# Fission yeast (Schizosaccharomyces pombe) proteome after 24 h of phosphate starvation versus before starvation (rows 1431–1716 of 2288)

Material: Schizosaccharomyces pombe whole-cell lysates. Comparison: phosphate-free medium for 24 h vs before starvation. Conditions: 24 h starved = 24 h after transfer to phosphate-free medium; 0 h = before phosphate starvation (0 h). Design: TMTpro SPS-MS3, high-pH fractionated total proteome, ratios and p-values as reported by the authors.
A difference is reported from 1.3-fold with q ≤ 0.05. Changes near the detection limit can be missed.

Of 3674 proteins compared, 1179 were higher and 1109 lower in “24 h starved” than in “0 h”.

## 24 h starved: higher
SPAC17G8.12 (Uncharacterized protein C17G8.12): 1.7-fold, q=2e-07; gpi12 (Probable N-acetylglucosaminyl-phosphatidylinositol de-N-acetylase): 1.7-fold, q=0.0002; SPCC1672.01 (Probable histidinol-phosphatase): 1.7-fold, q=6e-08; SPAC23D3.12 (Putative inorganic phosphate transporter C23D3.12): 1.7-fold, q=8e-06; apc10 (Anaphase-promoting complex subunit 10): 1.7-fold, q=0.03; SPBC16H5.12c (Uncharacterized protein C16H5.12c): 1.7-fold, q=4e-09; ppk23 (Serine/threonine-protein kinase ppk23): 1.7-fold, q=0.007; atp20 (ATP synthase subunit g, mitochondrial): 1.7-fold, q=0.02; obr1 (P25 protein): 1.7-fold, q=0.001; SPAC922.07c (Putative aldehyde dehydrogenase-like protein C922.07c): 1.7-fold, q=0.001; pep7 (Vacuolar segregation protein pep7): 1.7-fold, q=0.006; rad15 (General transcription and DNA repair factor IIH helicase subunit XPD): 1.7-fold, q=0.005; oca2 (Serine/threonine-protein kinase oca2): 1.7-fold, q=6e-07; vma2 (V-type proton ATPase subunit B): 1.7-fold, q=2e-08; SPAC12G12.12 (Uncharacterized protein C12G12.12): 1.7-fold, q=0.002; lvs1 (Beige protein homolog 1): 1.7-fold, q=4e-06; mug157 (Meiotically up-regulated gene 157 protein): 1.7-fold, q=6e-07; mug166 (Meiotically up-regulated gene 166 protein): 1.7-fold, q=6e-08; hmt1 (Heavy metal tolerance protein): 1.7-fold, q=2e-05; mdm28 (LETM1 domain-containing protein mdm28, mitochondrial): 1.7-fold, q=0.007; SPAC806.04c (Damage-control phosphatase SPAC806.04c): 1.7-fold, q=2e-05; sec71 (ADP-ribosylation factor guanine nucleotide-exchange factor sec71): 1.7-fold, q=0.002; cut20 (Anaphase-promoting complex subunit 4): 1.7-fold, q=6e-06; SPCC1442.02 (UPF0649 protein C1442.02): 1.7-fold, q=2e-06.
bun107 (UBP9-binding protein bun107): 1.7-fold, q=1e-07; alp7 (Microtubule protein alp7): 1.7-fold, q=1e-07; snr1 (Small ribosomal subunit protein mS47): 1.7-fold, q=2e-09; SPBC30B4.02c (G-patch and R3H domain-containing protein C30B4.02c): 1.7-fold, q=0.003; dld1 (Dihydrolipoyl dehydrogenase, mitochondrial): 1.7-fold, q=0.0008; mug16 (Protein GMH1 homolog): 1.7-fold, q=0.02; och1 (Initiation-specific alpha-1,6-mannosyltransferase): 1.7-fold, q=1e-05; SPBC17G9.06c (Putative lysine N-acyltransferase C17G9.06c): 1.7-fold, q=1e-05; coq3 (Ubiquinone biosynthesis O-methyltransferase, mitochondrial): 1.6-fold, q=0.009; cbc1 (Nuclear cap-binding protein subunit 1): 1.6-fold, q=0.002; gtr1 (GTP-binding protein gtr1): 1.6-fold, q=8e-05; vma5 (V-type proton ATPase subunit C): 1.6-fold, q=1e-06; SPCC825.05c (PWI domain-containing protein C825.05c): 1.6-fold, q=0.0005; ptl2 (Triacylglycerol lipase ptl2): 1.6-fold, q=0.0001; pgi1 (Glucose-6-phosphate isomerase): 1.6-fold, q=4e-07; ekc1 (Extragenic suppressor of kinetochore protein 1): 1.6-fold, q=2e-06; SPCC162.06c (Uncharacterized protein C162.06c): 1.6-fold, q=2e-06; SPAC25B8.12c (Uncharacterized hydrolase C25B8.12c): 1.6-fold, q=2e-06; sst6 (ESCRT-I complex subunit vps23): 1.6-fold, q=3e-07; SPAC3A11.11c (Uncharacterized oxidoreductase C3A11.11c): 1.6-fold, q=0.007; rho4 (GTP-binding protein rho4): 1.6-fold, q=2e-06; SPCC14G10.01 (Uncharacterized protein C14G10.01): 1.6-fold, q=0.0007; SPCC1020.07 (Putative uncharacterized hydrolase C1020.07): 1.6-fold, q=4e-07; tom7 (Mitochondrial import receptor subunit tom7): 1.6-fold, q=4e-05.
SPCC63.05 (Uncharacterized protein C63.05): 1.6-fold, q=0.0002; cap1 (Adenylyl cyclase-associated protein): 1.6-fold, q=2e-06; pob1 (Protein pob1): 1.6-fold, q=5e-06; dcp2 (mRNA decapping complex subunit 2): 1.6-fold, q=6e-05; SPAC16E8.08 (Uncharacterized protein C16E8.08): 1.6-fold, q=0.0005; SPAC57A7.13 (Uncharacterized RNA-binding protein C57A7.13): 1.6-fold, q=0.002; spc7 (Outer kinetochore KNL1 complex subunit spc7): 1.6-fold, q=0.002; SPBC29A10.17 (Uncharacterized protein C29A10.17): 1.6-fold, q=0.0002; knd1 (Cullin-associated NEDD8-dissociated protein 1): 1.6-fold, q=3e-05; are2 (Probable sterol O-acyltransferase 2): 1.6-fold, q=0.03; SPCP31B10.05 (Probable tyrosyl-DNA phosphodiesterase): 1.6-fold, q=0.0005; vps10 (Vacuolar protein sorting/targeting protein 10): 1.6-fold, q=3e-06; end4 (Endocytosis protein end4): 1.6-fold, q=6e-06; vps15 (Serine/threonine-protein kinase vps15): 1.6-fold, q=0.001; sry1 (Serine racemase): 1.6-fold, q=1e-06; ell1 (RNA polymerase II elongation factor ell1): 1.6-fold, q=5e-05; prp31 (Pre-mRNA-processing factor 31): 1.6-fold, q=0.0003; sif3 (Sad1-interacting factor 3): 1.6-fold, q=0.0001; SPAC3H5.08c (Uncharacterized WD repeat-containing protein C3H5.08c): 1.6-fold, q=4e-06; pi003 (WW domain-containing protein C11B10.08): 1.6-fold, q=0.001; SPAC694.03 (Putative nicotinamide mononucleotide adenylyltransferase): 1.6-fold, q=4e-07; SPAC3H5.09c (UPF0648 protein C3H5.09c): 1.6-fold, q=3e-05; cox16 (Cytochrome c oxidase assembly protein cox16, mitochondrial): 1.6-fold, q=2e-06; SPCC1840.07c (Uncharacterized protein C1840.07c): 1.6-fold, q=0.0003.
ggt2 (Glutathione hydrolase proenzyme 2): 1.6-fold, q=0.0005; SPAC6G10.03c (Probable cardiolipin-specific deacylase 1, mitochondrial): 1.6-fold, q=5e-08; SPAC19A8.03 (Phosphoinositide 3-phosphatase): 1.6-fold, q=2e-05; yip12 (Survival of motor neuron protein-interacting protein yip12): 1.6-fold, q=0.01; cip1 (RNA-binding post-transcriptional regulator cip1): 1.6-fold, q=5e-06; exo84 (Exocyst complex component exo84): 1.6-fold, q=0.01; SPBC21D10.11c (Probable cysteine desulfurase, mitochondrial): 1.6-fold, q=5e-08; coq7 (5-demethoxyubiquinone hydroxylase, mitochondrial): 1.6-fold, q=6e-06; pre8 (Probable proteasome subunit alpha type-2): 1.6-fold, q=7e-08; SPAC1296.05c (Uncharacterized cyclin-L1-like protein C1296.05c): 1.6-fold, q=0.03; scd2 (Protein scd2/ral3): 1.6-fold, q=0.0003; pkp1 ([Pyruvate dehydrogenase (acetyl-transferring)] kinase, mitochondrial): 1.6-fold, q=3e-08; iah1 (Isoamyl acetate-hydrolyzing esterase): 1.6-fold, q=8e-07; sco1 (Protein sco1): 1.6-fold, q=6e-06; SPAC926.06c (Uncharacterized leucine-rich repeat-containing protein C926.06c): 1.6-fold, q=0.0002; spt3 (SAGA complex subunit Spt3): 1.6-fold, q=0.0009; pep3 (Vacuolar membrane protein pep3): 1.6-fold, q=2e-06; msd1 (Aspartate--tRNA ligase, mitochondrial): 1.6-fold, q=7e-05; SPAC1805.16c (Putative purine nucleoside phosphorylase): 1.6-fold, q=2e-06; SPCC757.05c (Peptidase M20 domain-containing protein C757.05c): 1.6-fold, q=6e-09; spn4 (Septin homolog spn4): 1.6-fold, q=9e-05; eno101 (Enolase 1-1): 1.6-fold, q=4e-08; tlg2 (t-SNARE affecting a late Golgi compartment protein 2): 1.6-fold, q=3e-05; cdc123 (Translation initiation factor eIF2 assembly protein): 1.6-fold, q=1e-05.
vts1 (Vacuolar protein sorting-associated protein vts1): 1.6-fold, q=0.0002; arf6 (ADP-ribosylation factor 6): 1.6-fold, q=0.008; SPBC14F5.02 (Uncharacterized protein C14F5.02): 1.6-fold, q=0.0002; sds22 (Protein phosphatase 1 regulatory subunit SDS22): 1.6-fold, q=1e-06; SPAC16A10.03c (Pep5-like zinc finger protein C16A10.03c): 1.6-fold, q=0.0004; atg2 (Autophagy-related protein 2): 1.6-fold, q=0.0001; SPAC607.06c (Putative zinc metalloproteinase C607.06c): 1.6-fold, q=5e-06; SPAC7D4.05 (Putative uncharacterized hydrolase C7D4.05): 1.6-fold, q=2e-07; uch1 (Probable ubiquitin carboxyl-terminal hydrolase 1): 1.6-fold, q=0.001; SPAC13G6.05c (Uncharacterized protein C13G6.05c): 1.6-fold, q=0.002; vph1 (V-type proton ATPase subunit a): 1.6-fold, q=3e-09; saf5 (Splicing factor saf5): 1.6-fold, q=3e-08; pi030 (Uncharacterized protein C691.05c): 1.6-fold, q=0.002; SPBC16E9.02c (CUE domain-containing protein 5): 1.6-fold, q=2e-05; cti6 (Putative histone deacetylase complex subunit cti6): 1.6-fold, q=0.0001; SPAC105.02c (Ankyrin repeat-containing protein C105.02c): 1.6-fold, q=4e-06; gid8 (GID complex subunit 8): 1.6-fold, q=0.004; SPAC25B8.09 (Uncharacterized methyltransferase C25B8.09): 1.6-fold, q=0.04; ned1 (Nuclear elongation and deformation protein 1): 1.6-fold, q=1e-05; tho5 (THO complex subunit tho5): 1.6-fold, q=0.002; srb9 (Mediator of RNA polymerase II transcription subunit 13): 1.6-fold, q=0.001; gsk31 (Protein kinase gsk31): 1.6-fold, q=4e-05; SPBC2A9.09 (Phosducin-like protein C2A9.09): 1.6-fold, q=2e-06; mef2 (Ribosome-releasing factor 2, mitochondrial): 1.6-fold, q=0.0006.
cbf12 (Transcription factor cbf12): 1.6-fold, q=0.003; cdc3 (Profilin): 1.6-fold, q=0.0001; hem13 (Probable oxygen-dependent coproporphyrinogen-III oxidase): 1.6-fold, q=2e-06; rho3 (GTP-binding protein rho3): 1.6-fold, q=3e-06; pcp1 (Spindle pole body protein pcp1): 1.6-fold, q=4e-06; uge1 (UDP-glucose 4-epimerase uge1): 1.6-fold, q=5e-07; coq12 (NAD reductase coq12): 1.6-fold, q=8e-07; arp9 (SWI/SNF and RSC complexes subunit arp9): 1.6-fold, q=0.0005; ccq1 (Coiled-coil quantitatively-enriched protein 1): 1.6-fold, q=8e-06; mob1 (Maintenance of ploidy protein mob1): 1.6-fold, q=2e-05; spt8 (SAGA complex subunit Spt8): 1.6-fold, q=0.0002; SPCC63.13 (Uncharacterized J domain-containing protein C63.13): 1.6-fold, q=1e-05; atg17 (Autophagy-related protein 17): 1.6-fold, q=2e-06; SPCC1442.03 (Uncharacterized mitochondrial carrier C1442.03): 1.6-fold, q=2e-05; cwf20 (Pre-mRNA-splicing factor cwf20): 1.6-fold, q=4e-05; rrf1 (Putative ribosomal recycling factor, mitochondrial): 1.6-fold, q=2e-06; coy1 (Protein CASP): 1.6-fold, q=2e-08; SPAC2G11.09 (Calcium permeable stress-gated cation channel 1): 1.5-fold, q=8e-06; SPBC16E9.09c (Uncharacterized membrane protein C16E9.09c): 1.5-fold, q=0.0001; chc1 (Probable clathrin heavy chain): 1.5-fold, q=0.0001; brf1 (Transcription factor IIIB 60 kDa subunit): 1.5-fold, q=0.01; SPBC13G1.14c (RNA-binding protein with serine-rich domain 1 homolog): 1.5-fold, q=0.0001; sec5 (Exocyst complex component sec5): 1.5-fold, q=5e-05.

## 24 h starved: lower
car2 (Ornithine aminotransferase car2): 1.6-fold, q=3e-06; SPBC12C2.03c (Uncharacterized FAD-binding protein C12C2.03c): 1.6-fold, q=1e-05; trp3 (Probable anthranilate synthase component 1): 1.6-fold, q=4e-06; SPAC24H6.02c (Uncharacterized protein C24H6.02c): 1.6-fold, q=2e-06; ubr1 (E3 ubiquitin-protein ligase ubr1): 1.6-fold, q=8e-05; new18 (Mitochondrial zinc maintenance protein 1, mitochondrial): 1.6-fold, q=0.004; shg1 (Set1 complex component shg1): 1.6-fold, q=3e-05; etd1 (Septation protein etd1): 1.6-fold, q=2e-05; thi1 (Thiamine repressible genes regulatory protein thi1): 1.6-fold, q=4e-08; SPAC4F8.04 (Brix domain-containing protein C4F8.04): 1.6-fold, q=0.003; rib4 (6,7-dimethyl-8-ribityllumazine synthase): 1.6-fold, q=0.008; klp2 (Kinesin-like protein 2): 1.6-fold, q=1e-06; SPAC806.02c (Probable cytosolic Fe-S cluster assembly factor SPAC806.02c): 1.6-fold, q=0.0001.
SPBC29A3.09c (Uncharacterized ABC transporter ATP-binding protein C29A3.09c): 1.6-fold, q=5e-07; SPAC17H9.07 (Uncharacterized protein C17H9.07): 1.6-fold, q=2e-05; mrc1 (Mediator of replication checkpoint protein 1): 1.6-fold, q=4e-06; bms1 (Ribosome biogenesis protein bms1): 1.6-fold, q=2e-08; arx1 (Probable metalloprotease arx1): 1.6-fold, q=1e-06; SPBC1604.06c (Uncharacterized protein C1604.06c): 1.6-fold, q=9e-07; tim17 (Mitochondrial import inner membrane translocase subunit tim17): 1.6-fold, q=3e-06; sec65 (Signal recognition particle sec65 subunit): 1.6-fold, q=6e-07; gpd2 (Glycerol-3-phosphate dehydrogenase [NAD(+)] 2): 1.6-fold, q=0.0002; SPAC1F12.08 (Uncharacterized protein C1F12.08): 1.6-fold, q=1e-05; SPAC1687.19c (Queuine tRNA-ribosyltransferase catalytic subunit): 1.6-fold, q=3e-07; hba1 (Brefeldin A resistance protein): 1.6-fold, q=0.01; ade9 (C-1-tetrahydrofolate synthase, mitochondrial): 1.6-fold, q=6e-09.
sbh1 (Protein transport protein sec61 subunit beta): 1.6-fold, q=0.008; ptc3 (Protein phosphatase 2C homolog 3): 1.6-fold, q=9e-05; pof7 (F-box protein pof7): 1.6-fold, q=8e-07; ats1 (N-acetyltransferase ats1): 1.6-fold, q=4e-05; fep1 (Iron-sensing transcriptional repressor): 1.6-fold, q=4e-05; sap62 (Pre-mRNA-splicing factor sap62): 1.6-fold, q=2e-05; tae1 (Alpha N-terminal protein methyltransferase 1): 1.6-fold, q=2e-06; ero12 (ERO1-like protein 2): 1.6-fold, q=7e-08; ura5 (Orotate phosphoribosyltransferase): 1.6-fold, q=9e-05; cct5 (T-complex protein 1 subunit epsilon): 1.6-fold, q=2e-09; dbp5 (ATP-dependent RNA helicase dbp5): 1.6-fold, q=1e-06; SPAC1A6.02 (Uncharacterized WD repeat-containing protein C1A6.02): 1.6-fold, q=0.0003; qrs1 (Probable glutamine--tRNA ligase): 1.6-fold, q=8e-08.
pof8 (La-related protein 7 homolog): 1.6-fold, q=0.0001; SPBC24C6.04 (Probable delta-1-pyrroline-5-carboxylate dehydrogenase): 1.6-fold, q=2e-06; mcm3 (DNA replication licensing factor mcm3): 1.6-fold, q=7e-08; cpd1 (tRNA (adenine(58)-N(1))-methyltransferase catalytic subunit trm61): 1.6-fold, q=2e-08; dcn1 (Defective in cullin neddylation protein 1): 1.6-fold, q=0.004; grc3 (Polynucleotide 5'-hydroxyl-kinase grc3): 1.6-fold, q=2e-08; rpb11 (DNA-directed RNA polymerase II subunit RPB11): 1.6-fold, q=9e-06; rok1 (ATP-dependent RNA helicase rok1): 1.6-fold, q=3e-06; SPAC57A7.06 (Uncharacterized protein C57A7.06): 1.6-fold, q=4e-09; SPAC1142.04 (Uncharacterized NOC2 family protein C1142.04): 1.6-fold, q=0.02; plh1 (Phospholipid:diacylglycerol acyltransferase): 1.6-fold, q=9e-09; spp1 (DNA primase small subunit): 1.6-fold, q=9e-08; bio2 (Biotin synthase): 1.6-fold, q=7e-05.
gap1 (GTPase-activating protein): 1.6-fold, q=2e-06; pic1 (Inner centromere protein pic1): 1.6-fold, q=1e-06; sts1 (Delta(24(24(1)))-sterol reductase): 1.6-fold, q=0.04; ppk11 (Serine/threonine-protein kinase ppk11): 1.6-fold, q=0.0002; sfc1 (Transcription factor tau subunit sfc1): 1.6-fold, q=0.0007; SPCC584.01c (Probable sulfite reductase [NADPH] flavoprotein component): 1.6-fold, q=4e-09; dim1 (Dimethyladenosine transferase): 1.6-fold, q=2e-06; prp45 (Pre-mRNA-processing protein 45): 1.6-fold, q=0.0004; cct7 (Probable T-complex protein 1 subunit eta): 1.6-fold, q=5e-07; SPBC146.08c (S1-like domain-containing protein C146.08c): 1.6-fold, q=0.01; tef101 (Elongation factor 1-alpha-A): 1.6-fold, q=0.002; pam18 (Mitochondrial import inner membrane translocase subunit tim14): 1.6-fold, q=0.0001; tef5 (Elongation factor 1-beta): 1.6-fold, q=3e-07.
cid1 (Terminal uridylyltransferase cid1): 1.6-fold, q=2e-05; SPAC19B12.01 (TPR repeat-containing protein C19B12.01): 1.6-fold, q=7e-05; SPAC4F10.09c (Uncharacterized protein C4F10.09c): 1.6-fold, q=5e-05; SPAC11H11.03c (Smr domain-containing protein C11H11.03c): 1.6-fold, q=0.0001; trm5 (tRNA (guanine(37)-N(1))-methyltransferase): 1.6-fold, q=4e-06; sgf29 (SAGA complex subunit Sgf29): 1.6-fold, q=3e-07; cnt6 (Probable ribosylation factor GTPase-activating protein cnt6): 1.6-fold, q=7e-06; hrp3 (Chromodomain helicase hrp3): 1.6-fold, q=1e-05; crb3 (Pre-rRNA-processing protein crb3/ipi3): 1.6-fold, q=6e-07; rpb9 (DNA-directed RNA polymerase II subunit RPB9): 1.6-fold, q=2e-05; rer1 (Protein rer1): 1.6-fold, q=0.04; SPBC25H2.10c (Uncharacterized protein C25H2.10c): 1.6-fold, q=4e-06; pht1 (Histone H2A.Z): 1.6-fold, q=0.0002.
sal3 (Importin subunit beta-3): 1.6-fold, q=4e-05; rpb4 (DNA-directed RNA polymerase II subunit rpb4): 1.6-fold, q=7e-07; ath1 (Ataxin-2 homolog): 1.6-fold, q=1e-06; SPAC22H10.08 (UPF0652 protein C22H10.08): 1.6-fold, q=0.0008; ggt1 (Glutathione hydrolase proenzyme 1): 1.6-fold, q=2e-05; rba50 (RNA polymerase II-associated protein rba50): 1.6-fold, q=6e-06; hcs1 (Hydroxymethylglutaryl-CoA synthase): 1.6-fold, q=1e-05; thrc (Threonine synthase): 1.6-fold, q=4e-07; sec66 (Translocation protein sec66): 1.6-fold, q=9e-06; gmh2 (Probable alpha-1,2-galactosyltransferase gmh2): 1.6-fold, q=0.0006; srp54 (Signal recognition particle subunit SRP54): 1.6-fold, q=9e-07; SPBC83.11 (Putative transporter C83.11): 1.5-fold, q=0.0002; SPAC8C9.04 (Meiotically up-regulated protein C8C9.04): 1.5-fold, q=0.0004.
fes1 (Hsp70 nucleotide exchange factor fes1): 1.5-fold, q=0.0001; SPBC18H10.16 (Uncharacterized transporter C18H10.16): 1.5-fold, q=5e-05; ubc4 (Ubiquitin-conjugating enzyme E2 4): 1.5-fold, q=0.05; hts1 (Histidine--tRNA ligase, mitochondrial): 1.5-fold, q=3e-08; nop56 (Nucleolar protein 56): 1.5-fold, q=2e-05; SPBC1778.09 (TBC domain-containing protein C1778.09): 1.5-fold, q=0.04; cmk2 (Calcium/calmodulin-dependent protein kinase type II): 1.5-fold, q=0.002; SPAC20H4.06c (Uncharacterized protein C20H4.06c): 1.5-fold, q=0.03; ilv5 (Probable ketol-acid reductoisomerase, mitochondrial): 1.5-fold, q=3e-06; nip1 (Eukaryotic translation initiation factor 3 subunit C): 1.5-fold, q=2e-08; SPCC1223.01 (E3 ubiquitin-protein ligase hel2): 1.5-fold, q=6e-07; cct6 (T-complex protein 1 subunit zeta): 1.5-fold, q=7e-09; sec73 (Protein transport protein sec73): 1.5-fold, q=4e-06.
mak10 (N-alpha-acetyltransferase 35, NatC auxiliary subunit): 1.5-fold, q=8e-06; SPCC364.07 (Putative D-3-phosphoglycerate dehydrogenase): 1.5-fold, q=0.0003; tls1 (Splicing factor tls1): 1.5-fold, q=0.0003; SPAC1F12.05 (Uncharacterized protein C1F12.05): 1.5-fold, q=0.002; cki3 (Casein kinase I homolog 3): 1.5-fold, q=1e-05; sod22 (Probable Na(+)/H(+) antiporter C3A11.09): 1.5-fold, q=0.001; imp1 (Importin subunit alpha-2): 1.5-fold, q=4e-05; ade6 (Phosphoribosylaminoimidazole carboxylase): 1.5-fold, q=6e-05; SPBC3D6.12 (Uncharacterized WD repeat-containing protein C3D6.12): 1.5-fold, q=5e-07; svf2 (Survival factor 2): 1.5-fold, q=4e-06; asl1 (Alkali-sensitive linkage protein 1): 1.5-fold, q=0.005; kap123 (Probable importin subunit beta-4): 1.5-fold, q=0.006; rrp7 (Ribosomal RNA-processing protein 7): 1.5-fold, q=2e-05.
cwf5 (Pre-mRNA-splicing factor cwf5): 1.5-fold, q=1e-05; rsa4 (Ribosome assembly protein 4): 1.5-fold, q=5e-08; SPAC8E11.05c (Uncharacterized protein C8E11.05c): 1.5-fold, q=5e-05; sen54 (Probable tRNA-splicing endonuclease subunit sen54): 1.5-fold, q=0.02; rex4 (RNA exonuclease 4): 1.5-fold, q=4e-05; set5 (Histone-lysine N-methyltransferase set5): 1.5-fold, q=7e-05; SPAC25B8.05 (Putative tRNA pseudouridine synthase C25B8.05): 1.5-fold, q=0.02; ade4 (Amidophosphoribosyltransferase): 1.5-fold, q=1e-07; SPAC9E9.04 (Uncharacterized protein C9E9.04): 1.5-fold, q=0.001; SPBC1E8.03c (Uncharacterized protein SPBC1E8.03c): 1.5-fold, q=7e-05; SPBC2D10.11c (Putative nucleosome assembly protein C2D10.11C): 1.5-fold, q=3e-06; SPCC1919.07 (Uncharacterized protein C1919.07): 1.5-fold, q=0.0009; isu1 (Iron sulfur cluster assembly protein 1, mitochondrial): 1.5-fold, q=0.02.
opy1 (Pleckstrin homology domain protein opy1): 1.5-fold, q=0.001; prp5 (Pre-mRNA-splicing factor prp5): 1.5-fold, q=3e-08; SPAC3G6.03c (dTTP/UTP pyrophosphatase): 1.5-fold, q=6e-06; ubp6 (Ubiquitin carboxyl-terminal hydrolase 6): 1.5-fold, q=0.005; shf1 (Small histone ubiquitination factor 1): 1.5-fold, q=0.0001; rpb3 (DNA-directed RNA polymerase II subunit RPB3): 1.5-fold, q=3e-06; cwf16 (Splicing factor YJU2): 1.5-fold, q=6e-05; SPCC1795.05c (Uridylate kinase): 1.5-fold, q=6e-08; gln1 (Glutamine synthetase): 1.5-fold, q=7e-06; gcd10 (tRNA (adenine(58)-N(1))-methyltransferase non-catalytic subunit trm6): 1.5-fold, q=7e-06; omh5 (O-glycoside alpha-1,2-mannosyltransferase homolog 5): 1.5-fold, q=5e-05; fas2 (Fatty acid synthase subunit alpha): 1.5-fold, q=3e-06; rhp26 (DNA repair protein rhp26): 1.5-fold, q=0.004.